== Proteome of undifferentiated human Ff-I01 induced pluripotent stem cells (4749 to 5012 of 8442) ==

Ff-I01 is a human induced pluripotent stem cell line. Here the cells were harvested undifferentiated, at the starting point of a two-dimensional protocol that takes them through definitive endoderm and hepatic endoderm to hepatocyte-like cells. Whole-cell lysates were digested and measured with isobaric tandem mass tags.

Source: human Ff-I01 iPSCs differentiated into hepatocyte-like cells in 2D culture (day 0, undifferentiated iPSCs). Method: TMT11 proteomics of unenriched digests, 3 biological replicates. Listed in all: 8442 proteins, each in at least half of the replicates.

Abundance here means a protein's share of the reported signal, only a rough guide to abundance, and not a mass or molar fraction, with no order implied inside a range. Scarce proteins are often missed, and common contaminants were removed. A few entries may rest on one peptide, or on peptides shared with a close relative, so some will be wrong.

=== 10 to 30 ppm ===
* ABL1
* ACTR3B
* AGMAT
* AMMECR1
* ANKRD50
* ANXA6
* APAF1
* APPL2
* ARK2N
* ARSA
* ARSK
* ATE1
* ATF2
* ATP13A3
* ATP6AP1
* AURKAIP1
* BCAP29
* BCKDK
* BICRA
* BID
* BLOC1S1
* C1GALT1
* C1orf52
* C4B
* C6orf132
* CABIN1
* CACNA2D2
* CBR4
* CCDC127
* CCDC71L
* CCDC93
* CCNH
* CCNYL1
* CDC42BPA
* CDK6
* CENPK
* CEP78
* CERS2
* CHCHD1
* CHDH
* CHST14
* CLDND1
* CMIP
* COLEC12
* COMMD8
* CPPED1
* CRELD1
* CTSL
* CTU2
* CWC25
* CWF19L2
* DCP1B
* DDA1
* DGCR8
* DHDDS
* DNAJB2
* DNAJC1
* DNAJC16
* DNAJC21
* DNTTIP1
* DPH2
* E9PPU0
* ECHDC3
* EFHD2
* EFR3A
* EGFR
* ELL
* EML1
* EML2
* ENPEP
* ESS2
* ETNK1
* EXOC6
* FAIM
* FAM175A
* FAM83D
* FARP2
* FARS2
* FDX1
* FECH
* FMO5
* FRYL
* FYCO1
* GALC
* GATD1
* GCHFR
* GCOM2
* GOLGA7
* GPAM
* GPATCH1
* GPC6
* GPM6B
* GRB7
* GSDMD
* HDAC6
* HEATR5B
* HIP1R
* HIRA
* HMGA2
* HMGXB4
* HS2ST1
* HSCB
* I3L097 – Uncharacterized protein FLJ45252
* ICAM1
* ID1
* IL1RAP
* INPP5B
* IRF2BP2
* ISG15
* ITGA3
* ITGA7
* JADE1
* JCAD
* KBTBD11
* KCTD12
* KCTD3
* KDM4A
* KDM6A
* KIF14
* KIF20B
* KLHL9
* KLRG2
* KMT2B
* KNSTRN
* LEMD2
* LIMK1
* LRRC57
* MAGI3
* MALSU1
* MARCKS
* MARCKSL1
* MGRN1
* MIEN1
* MIS12
* MITD1
* MLF2
* MRPL42
* MRPL55
* MRPS18A
* MSRB2
* MTERF4
* MTFMT
* MTFR1L
* MTIF3
* MZT1
* NAF1
* NARS
* NF2
* NLGN4X
* NLRX1
* NOVA2
* NUDT10
* OSBPL2
* OTUD7B
* OTX2
* PAPD5
* PDLIM2
* PEX6
* PHACTR4
* PIBF1
* PIK3R1
* PISD
* PLBD1
* PLEKHA6
* POLE4
* PON2
* PPM1H
* PPP1R13L
* PPP2R5C
* PPP3CB
* RAB12
* RAB17
* RAB22A
* RAB2B
* RABEP2
* RAD54L2
* RALGAPA1
* RALGAPB
* RAVER2
* RCCD1
* REEP6
* RFK
* RFLNA
* RIMOC1
* RMND5A
* RNF138
* RNF34
* RNF7
* ROMO1
* RPAIN
* RPS19BP1
* RRP36
* RTTN
* S100A14
* SCAMP2
* SCO2
* SCRN2
* SDC1
* SDC2
* SDE2
* SDF2L1
* SENP1
* SEPHS2
* SEPN1
* SETX
* SIN3B
* SIPA1L2
* SLC22A17
* SLC25A20
* SLC27A1
* SLC30A9
* SLC5A6
* SLC7A5
* SLU7
* SMG7
* SOWAHC
* SOX2
* SPDL1
* SPRY4
* SRCAP
* STAM2
* STARD7
* STK11IP
* STK38L
* STX12
* SULF2
* SUPT4H1
* SURF1
* SYNE3
* TAF6L
* TCF3
* TGFBRAP1
* THG1L
* TIMM23
* TIPIN
* TMCO1
* TMED5
* TMEM192
* TMEM245
* TMEM33
* TMLHE
* TONSL
* TRABD
* TRAPPC1
* TSC1
* TSC22D2
* TSPAN14
* TTYH3
* UBAC1
* UBE2V1
* UBN2
* UBTD2
* UIMC1
* UNG
* UTS2
* VAMP7
* VPS50
* WAC
* WDFY3
* WIPI2
* WWP1
* ZDHHC17
* ZFTRAF1
* ZNF516